## Prss52 (Serine protease 52) in Mus musculus

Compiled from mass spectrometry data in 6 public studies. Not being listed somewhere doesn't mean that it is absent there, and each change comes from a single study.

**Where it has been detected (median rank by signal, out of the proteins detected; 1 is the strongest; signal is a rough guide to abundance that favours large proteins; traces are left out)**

sperm — no. 1100 of 4200 (3 studies, 580 to 1700)
testis — no. 2400 of 6800 (2 studies, 2100 to 2800)
round spermatids — no. 3600 of 5200 (1 study)

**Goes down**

Mov10l1 conditional knockout vs littermate control, in testes of adult mice: 10× (n=5)